Title: ATP6V1A V-type proton ATPase catalytic subunit A, Sus scrofa

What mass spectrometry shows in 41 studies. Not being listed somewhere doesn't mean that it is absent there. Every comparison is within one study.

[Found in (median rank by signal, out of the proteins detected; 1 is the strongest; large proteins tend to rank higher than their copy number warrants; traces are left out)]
* caudate nucleus [#78 of 5100 (1 study)]
* cerebral cortex [#76 of 4600 (1 study)]
* kidney [#88 of 3300 (1 study)]
* adenohypophysis [#120 of 2600 (1 study)]
* pituitary gland [#330 of 6400 (1 study)]
* retina [#100 of 630 (2 studies, 99 to 110)]
* peripheral blood mononuclear cells [#270 of 2800 (1 study)]
* endometrium [#390 of 5100 (1 study)]
* cecum [#380 of 3500 (1 study)]
* proximal colon [#380 of 3500 (1 study)]
* artery [#320 of 2100 (1 study)]
* sperm [#290 of 1500 (2 studies, 180 to 400)]
* pancreas [#640 of 6500 (2 studies, 570 to 700)]
* pancreatic ductal organoids [#740 of 8300 (1 study)]
* airway leukocytes [#440 of 2400 (1 study)]
* stomach pylorus [#500 of 3000 (1 study)]
* anterior pituitary cells [#730 of 6400 (1 study)]
* glomerulus [#350 of 1400 (1 study)]
* lung lower lobe [#600 of 3200 (1 study)]
* jejunum [#640 of 3500 (1 study)]
* lung upper lobe [#630 of 2900 (1 study)]
* oocytes [#500 of 1700 (1 study)]
* lung [#810 of 4200 (2 studies, 630 to 980)]
* lung [#870 of 4600 (1 study)]
* sperm [#540 of 1700 (1 study)]
* right atrium [#980 of 5200 (1 study)]
* left ventricle [#980 of 5000 (1 study)]
* breast [#700 of 2200 (1 study)]
* left atrium [#1100 of 5200 (1 study)]
* right ventricle [#1100 of 5000 (1 study)]
* jejunum (Sus scrofa domesticus with Porcine epidemic diarrhea virus) [#570 of 1300 (1 study)]
* distal colon [#920 of 3200 (1 study)]
* liver [#990 of 3700 (2 studies, 960 to 1000)]
* ileum [#1000 of 3300 (1 study)]
* jejunum [#670 of 1300 (1 study)]
* granulosa cells [#1200 of 3700 (2 studies, 880 to 1500)]
* IPEC-J2 cells (Sus scrofa with Salmonella enterica) [#930 of 2100 (1 study)]
* small intestine submucosa [#750 of 1300 (1 study)]
* duodenum [#1300 of 3500 (1 study)]
* IPEC-J2 cells [#960 of 2000 (1 study)]
* skeletal muscle [#1200 of 2600 (2 studies, 1100 to 1200)]
* heart left ventricle [#1400 of 3500 (1 study)]
* stomach fundus [#1300 of 2400 (1 study)]
* vocal fold [#1000 of 1600 (1 study)]
* longissimus dorsi muscle [#1900 of 5100 (1 study)]
* muscle satellite cells [#1600 of 2700 (1 study)]
* heart [#1600 of 2400 (1 study)]

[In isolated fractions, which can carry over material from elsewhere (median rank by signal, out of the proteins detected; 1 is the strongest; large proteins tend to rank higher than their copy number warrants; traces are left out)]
* seminal plasma, extracellular vesicles [#340 of 1300 (2 studies, 260 to 420)]
* kidney, cytosol [#390 of 1600 (1 study)]
* artery, decellularized extracellular matrix [#590 of 2400 (1 study)]

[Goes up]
* abdominal sepsis with early APRV vs sham laparotomy — blood plasma of female Yorkshire pigs depleted of abundant proteins, 36 h into the experiment — 3.4x (n=4)